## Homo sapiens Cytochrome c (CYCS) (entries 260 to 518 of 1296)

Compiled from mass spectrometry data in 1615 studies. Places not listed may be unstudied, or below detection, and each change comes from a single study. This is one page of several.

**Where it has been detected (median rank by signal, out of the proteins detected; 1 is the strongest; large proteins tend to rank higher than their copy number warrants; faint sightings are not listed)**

• U1 cells (Homo sapiens with Human immunodeficiency virus 1) | #550 of 6400 (1 study)
• brain parenchyma | #160 of 570 (1 study)
• SaOS-2 cells | #510 of 5400 (2 studies, 500 to 510)
• SNU-C5 cells (Homo sapiens with Escherichia coli) | #660 of 9100 (1 study)
• Huh7 cells (Homo sapiens with MERS coronavirus) | #580 of 6900 (1 study)
• myotubes | #350 of 2500 (3 studies, 190 to 570)
• kidney tubules | #490 of 5000 (1 study)
• glioblastoma | #410 of 3400 (8 studies, middle half 290 to 490)
• BT12 cells | #340 of 2400 (1 study)
• prostate tumor xenograft | #270 of 1500 (1 study)
• SK-N-BE(2) cells (Homo sapiens with Human alphaherpesvirus 3) | #530 of 5600 (1 study)
• colon organoids | #410 of 3300 (3 studies, 86 to 770)
• LNCaP AI cells | #580 of 6700 (1 study)
• parietal cortex | #430 of 3700 (1 study)
• fibroblasts (Homo sapiens with Human betaherpesvirus 5) | #580 of 6900 (1 study)
• AMO-1 cells | #440 of 3900 (2 studies, 170 to 720)
• H441 cells | #620 of 7600 (3 studies, 450 to 1300)
• HMC3 cells | #640 of 8100 (2 studies, 400 to 890)
• Huh7 cells (Homo sapiens with Zika virus) | #300 of 1800 (1 study)
• tumor-associated macrophages | #490 of 4700 (2 studies, 120 to 860)
• naive T cells | #530 of 5400 (1 study)
• breast cell lines | #350 of 2300 (1 study)
• trophectoderm-like cells | #670 of 8600 (1 study)
• IMR-90 cells | #670 of 8500 (1 study)
• vertebral bone marrow | #200 of 760 (1 study)
• keratinocytes | #460 of 4100 (6 studies, 200 to 1700)
• NCI-H1568 cells | #620 of 7200 (1 study)
• aortic endothelial cells | #570 of 6100 (2 studies, 410 to 730)
• epithelial cells | #390 of 2900 (1 study)
• T24 cells | #480 of 4400 (4 studies, 470 to 620)
• MCF7-TR cells | #260 of 1300 (1 study)
• white matter | #370 of 2600 (5 studies, 210 to 420)
• DLD-1 cells | #500 of 4600 (7 studies, 350 to 1200)
• urinary bladder | #410 of 3100 (2 studies, 120 to 700)
• leukemic stem/progenitor cells | #650 of 7800 (1 study)
• SNU-C5 cells | #660 of 8000 (1 study)
• peripheral blood leukocytes | #470 of 4100 (1 study)
• cerebellum | #450 of 3700 (5 studies, 55 to 640)
• OSU-CLL cells | #220 of 840 (1 study)
• KYSE-270 cells | #680 of 8300 (1 study)
• bone marrow leukemic blasts | #350 of 2200 (1 study)
• HEL cells | #560 of 5500 (1 study)
• valve interstitial cells | #660 of 7600 (1 study)
• iPSC-derived podocytes | #440 of 3400 (1 study)
• HepG2 cells | #580 of 5800 (21 studies, middle half 250 to 970)
• induced neurons | #580 of 5900 (5 studies, 170 to 1500)
• brain endothelial cells | #710 of 8500 (1 study)
• N/TERT-1 keratinocytes | #640 of 6900 (1 study)
• occipital cortex | #470 of 3800 (1 study)
• circulating osteoprogenitor cells | #410 of 2900 (1 study)
• medulla oblongata | #420 of 2900 (1 study)
• alveolar type 2 epithelial cells | #390 of 2600 (1 study)
• CD4+CCR6+ T cells | #550 of 5000 (1 study)
• HEK293 cells | #570 of 5400 (51 studies, middle half 260 to 1200)
• hepatic progenitor cells | #450 of 3400 (1 study)
• liver | #530 of 4700 (21 studies, middle half 470 to 770)
• naive B cells | #450 of 3300 (2 studies, 330 to 570)
• Huh7 cells (Homo sapiens with Dengue virus) | #340 of 1800 (1 study)
• SeAx cells | #460 of 3500 (1 study)
• adrenal gland | #620 of 6300 (3 studies, 48 to 740)
• NCI-H2030 cells | #590 of 5600 (2 studies, 440 to 740)
• AML cells | #600 of 5800 (4 studies, 430 to 1400)
• IGROV1 cells | #570 of 5200 (1 study)
• 293T cells | #580 of 5400 (2 studies, 140 to 1000)
• SNU-423 cells | #650 of 6600 (1 study)
• NCI-H1650 cells | #460 of 3300 (1 study)
• pancreas | #480 of 3600 (6 studies, 410 to 790)
• lung adenocarcinoma cells | #600 of 5600 (3 studies, 360 to 2100)
• bladder cancer cell lines | #560 of 4900 (1 study)
• muscle-tendon tissue | #440 of 3000 (1 study)
• coronary artery endothelial cells | #510 of 3900 (4 studies, 430 to 1400)
• ileum | #480 of 3500 (1 study)
• LN-18 cells | #380 of 2300 (1 study)
• mobilized peripheral blood CD34+ cells | #740 of 8300 (1 study)
• intestine | #400 of 2400 (2 studies, 260 to 530)
• PSN1 cells | #780 of 8900 (1 study)
• SH-SY5Y cells | #700 of 7100 (15 studies, middle half 540 to 790)
• temporal lobe | #510 of 3800 (1 study)
• pancreatic islets | #570 of 4700 (3 studies, 480 to 1300)
• retina | #540 of 4100 (2 studies, 190 to 880)
• chronic lymphocytic leukemia cells | #520 of 3800 (3 studies, 380 to 1100)
• Jurkat cells | #640 of 5600 (19 studies, middle half 430 to 1300)
• inner foreskin | #200 of 580 (1 study)
• HaCaT cells | #430 of 2500 (9 studies, middle half 360 to 570)
• HFF-1 cells (Homo sapiens with Human betaherpesvirus 5) | #610 of 5100 (1 study)
• LX-2 cells | #740 of 7300 (2 studies, 600 to 870)
• liver endothelial cells | #800 of 8400 (1 study)
• NCI-H660 cells | #850 of 9500 (1 study)
• kidney organoids | #540 of 3800 (2 studies, 540 to 550)
• metastatic pancreatic ductal adenocarcinoma tumor | #740 of 7000 (1 study)
• cytotrophoblast progenitor cells | #480 of 2900 (1 study)
• 1321N1 cells | #920 of 11000 (1 study)
• H1688 cells | #410 of 2200 (1 study)
• Mast97 cells | #830 of 8700 (1 study)
• mesangial cells | #740 of 6800 (1 study)
• LS174T cells | #610 of 4700 (2 studies, 66 to 1200)
• LPS141 cells | #730 of 6600 (1 study)
• skin | #500 of 3200 (10 studies, middle half 230 to 740)
• glioblastoma stem cells | #480 of 2900 (2 studies, 430 to 540)
• proximal tubular epithelial cells | #710 of 6400 (1 study)
• adrenal medulla | #440 of 2400 (1 study)
• Hep3B2.1-7 cells | #730 of 6600 (1 study)
• mammary epithelial and breast cancer cell lines | #590 of 4300 (1 study)
• U251 cells | #660 of 5400 (3 studies, 380 to 740)
• A549 cells (Homo sapiens with Simian adenovirus Y25 with Severe acute respiratory syndrome coronavirus 2) | #720 of 6400 (1 study)
• kidney endothelial cells | #840 of 8500 (1 study)
• HFFF2 cells (Homo sapiens with Human betaherpesvirus 5) | #750 of 6800 (1 study)
• blood outgrowth endothelial cells | #830 of 8300 (1 study)
• HCC827 cells | #610 of 4500 (2 studies, 490 to 740)
• macrophages | #570 of 3900 (1 study)
• HEK293 Flp-In cells | #840 of 8400 (1 study)
• exocrine pancreas parenchyma | #460 of 2500 (1 study)
• induced pluripotent stem cells | #750 of 6700 (19 studies, middle half 400 to 1100)
• brain microvascular endothelial cells | #640 of 4900 (5 studies, 520 to 1200)
• SUM159PT cells | #690 of 5600 (6 studies, 540 to 2600)
• regulatory T cells | #510 of 3100 (1 study)
• hepatocytes | #550 of 3500 (7 studies, 140 to 700)
• MAST109 cells | #860 of 8700 (1 study)
• MCF10A cells | #620 of 4500 (10 studies, middle half 450 to 770)
• bone marrow mesenchymal progenitor cells | #540 of 3500 (1 study)
• neuroepithelial stem cells | #530 of 3200 (1 study)
• NB4 cells | #650 of 4900 (2 studies, 330 to 970)
• neural stem cells | #850 of 8400 (2 studies, 560 to 1100)
• fibroblasts | #700 of 5700 (6 studies, 630 to 3000)
• adipose-derived stem cells | #520 of 3100 (1 study)
• liver metastasis | #780 of 7000 (1 study)
• pelvis | #690 of 5400 (1 study)
• lung endothelial cells | #860 of 8500 (1 study)
• A549 cells (Homo sapiens with Human adenovirus C serotype 5) | #700 of 5600 (1 study)
• BT-549 cells | #720 of 5900 (4 studies, 270 to 2700)
• ReN-derived astrocytes | #450 of 2300 (1 study)
• prefrontal cortex | #380 of 1600 (3 studies, 50 to 820)
• GAMG cells | #790 of 7000 (2 studies, 760 to 810)
• HPAF-II cells | #490 of 2700 (3 studies, 110 to 1200)
• trigeminal ganglion | #450 of 2300 (1 study)
• prostate | #650 of 4700 (2 studies, 640 to 660)
• Ewing sarcoma cells | #810 of 7300 (1 study)
• WPMY-1 cells | #530 of 3100 (1 study)
• sonicate fluid | #500 of 2700 (1 study)
• THP-1 macrophages (Homo sapiens with Vaccinia virus) | #820 of 7200 (1 study)
• SK-N-BE(2)-C cells | #660 of 4700 (1 study)
• ascending colon | #460 of 2300 (1 study)
• HT-29 cells | #820 of 7100 (6 studies, 270 to 4000)
• pelvis bone marrow | #720 of 5500 (1 study)
• THP-1 cells | #640 of 4400 (14 studies, middle half 540 to 1200)
• A549 cells (Homo sapiens with Influenza A virus) | #820 of 7100 (4 studies, 300 to 1600)
• melanoma tumor | #510 of 2700 (1 study)
• CD4+ T cells | #700 of 5200 (4 studies, 490 to 920)
• kidney tubulointerstitium | #800 of 6800 (1 study)
• 92-1 cells | #530 of 2900 (1 study)
• tubulointerstitium | #350 of 1300 (1 study)
• A375R cells | #740 of 5600 (1 study)
• transplanted colon organoids | #670 of 4700 (1 study)
• THP-1 cells (Homo sapiens with Mycobacterium marinum) | #540 of 3100 (1 study)
• cardiac endothelial cells | #900 of 8400 (1 study)
• MRC-5 cells | #680 of 4700 (2 studies, 310 to 1000)
• foreskin fibroblasts | #540 of 3000 (3 studies, 290 to 3400)
• neuroblastoma cells | #610 of 3800 (1 study)
• vertebra bone marrow | #730 of 5400 (1 study)
• THP-1 macrophages | #560 of 3200 (11 studies, middle half 320 to 620)
• outer foreskin | #240 of 600 (1 study)
• ES-2 cells | #690 of 4800 (1 study)
• aortic valve | #620 of 3800 (1 study)
• lentoid bodies | #940 of 8700 (1 study)
• BJ-5ta cells | #810 of 6400 (1 study)
• NBL-S cells | #630 of 3900 (1 study)
• WM989-A6-G3 cells | #170 of 280 (1 study)
• platelets | #560 of 3100 (7 studies, 200 to 1100)
• HCT116 cells | #740 of 5300 (33 studies, middle half 520 to 880)
• dental pulp stem cells | #670 of 4400 (1 study)
• BT-20 cells | #790 of 6000 (2 studies, 210 to 1400)
• gastric tumor tissue | #390 of 1500 (1 study)
• esophagus | #600 of 3400 (5 studies, 220 to 1100)
• RPMI-8226 cells | #720 of 4900 (3 studies, 260 to 1200)
• DU145 cells | #810 of 6200 (2 studies, 730 to 880)
• buccal epithelial cells | #220 of 440 (1 study)
• pancreatic duct-like organoids | #740 of 5200 (2 studies, 480 to 1000)
• MCF7 cells | #660 of 4100 (36 studies, middle half 380 to 1000)
• MNT-1 cells | #790 of 5800 (2 studies, 220 to 1400)
• NIH:OVCAR-3 cells | #730 of 4900 (1 study)
• temporal cortex | #720 of 4800 (2 studies, 510 to 940)
• iPSC-derived neural cells | #960 of 8300 (1 study)
• olfactory bulb | #580 of 3000 (2 studies, 320 to 840)
• peripheral blood AML blasts | #790 of 5500 (1 study)
• PANC-1 and stellate cell co-culture | #500 of 2200 (1 study)
• sputum | #400 of 1400 (4 studies, 230 to 960)
• skin fibroblasts | #710 of 4400 (7 studies, 360 to 3300)
• acute myeloid leukemia cells | #700 of 4300 (1 study)
• HFFF-TERT fibroblasts (Homo sapiens with Human betaherpesvirus 5) | #890 of 7000 (2 studies, 740 to 1100)
• A549 cells | #840 of 6200 (29 studies, middle half 540 to 1400)
• gingival fibroblasts (Homo sapiens with Human alphaherpesvirus 1) | #770 of 5200 (1 study)
• bone marrow mesenchymal stem cells | #680 of 4000 (3 studies, 390 to 2100)
• organotypic epidermis | #890 of 6700 (1 study)
• olfactory neuroepithelial cells | #590 of 2900 (1 study)
• skin organoid epidermis | #920 of 7100 (1 study)
• mitral valve | #600 of 3000 (1 study)
• NT2-D1 cells | #760 of 4800 (1 study)
• vertebra | #830 of 5700 (1 study)
• PC-3 and PC-3M cells | #560 of 2600 (1 study)
• OCI cells | #590 of 2900 (1 study)
• MDA-MB-468 cells | #820 of 5600 (5 studies, 440 to 1600)
• HCC38 cells | #340 of 960 (1 study)
• feces (microbial community with Homo sapiens) | #180 of 260 (3 studies, 110 to 1400)
• Caco-2 cells | #700 of 4000 (6 studies, 110 to 1300)
• KMS-34 cells | #760 of 4700 (1 study)
• motor cortex | #610 of 3000 (1 study)
• NLF cells | #660 of 3600 (1 study)
• HFF-1 cells | #760 of 4700 (4 studies, 300 to 1100)
• MDA-MB-231 cells | #720 of 4200 (35 studies, middle half 420 to 920)
• thymus | #620 of 3100 (1 study)
• astrocytes (Homo sapiens with Human immunodeficiency virus 1 with Severe acute respiratory syndrome coronavirus 2) | #840 of 5600 (1 study)
• CaOV3 cells | #800 of 5000 (1 study)
• placental villi (Homo sapiens with Zika virus) | #640 of 3200 (1 study)
• CD4+ CAR-T cells | #810 of 5100 (1 study)
• liver microtissues | #410 of 1300 (1 study)
• ventricular zone | #580 of 2600 (1 study)
• CD3+ T cells | #630 of 3100 (1 study)
• esophageal epithelium | #570 of 2500 (1 study)
• carotid atherosclerotic plaque | #630 of 3000 (2 studies, 610 to 640)
• SNU-387 cells | #910 of 6300 (2 studies, 260 to 1600)
• subcutaneous adipose tissue | #640 of 3100 (4 studies, 430 to 860)
• brain capillary | #230 of 390 (1 study)
• SW1463 cells | #1100 of 8600 (1 study)
• astrocytes (Homo sapiens with Severe acute respiratory syndrome coronavirus 2) | #860 of 5600 (1 study)
• lung tumor | #790 of 4700 (5 studies, 240 to 1900)
• C3A cells | #680 of 3400 (1 study)
• T-REx-293 cells | #970 of 7100 (2 studies, 960 to 980)
• Huh1 cells | #890 of 5900 (2 studies, 260 to 1500)
• HFFF2 cells | #950 of 6700 (1 study)
• OCI-AML3 cells | #770 of 4300 (3 studies, 360 to 1800)
• HCT-15 cells | #890 of 5900 (2 studies, 370 to 1400)
• placenta | #460 of 1500 (2 studies, 280 to 640)
• intracellular in epithelial cells (Pseudomonas aeruginosa with Homo sapiens) | #760 of 4200 (1 study)
• monocyte-derived mature dendritic cells | #730 of 3900 (1 study)
• ovarian clear cell carcinoma cells | #920 of 6100 (1 study)
• exocrine pancreas | #890 of 5800 (2 studies, 650 to 1100)
• OKF6/TERT1 cells | #760 of 4100 (1 study)
• pericytes (Homo sapiens with Severe acute respiratory syndrome coronavirus 2) | #950 of 6500 (1 study)
• epidermal keratinocytes | #640 of 2900 (3 studies, 440 to 1100)
• hepatic stellate cells | #950 of 6400 (1 study)
• carotid artery | #550 of 2200 (1 study)
• iPSC-derived neuronal cells | #1000 of 7600 (1 study)
• patient-derived tumoroids | #970 of 6600 (1 study)
• thoracic aorta | #980 of 6800 (1 study)
• cholangiocytes | #1000 of 7500 (1 study)
• U937 cells | #880 of 5400 (6 studies, 630 to 1600)
• breast tumor | #680 of 3200 (9 studies, middle half 420 to 850)
• cerebrospinal fluid | #380 of 1000 (17 studies, middle half 330 to 500)
• amnion | #550 of 2100 (1 study)
• pancreatic tumor | #610 of 2600 (3 studies, 350 to 880)
• bile duct | #820 of 4600 (1 study)
• A549-hACE2 cells | #990 of 6700 (1 study)
• mature monocyte-derived dendritic cells | #740 of 3800 (1 study)
• LUHMES cells | #830 of 4700 (2 studies, 250 to 1400)
• SiHa cells (Homo sapiens with Human papillomavirus type 16) | #760 of 3900 (1 study)
• C-28/I2 cells | #750 of 3800 (1 study)
• NCI-H1975 cells | #900 of 5500 (2 studies, 490 to 1300)
• umbilical cord blood | #570 of 2200 (1 study)
• MD55A3 cells | #1100 of 7700 (1 study)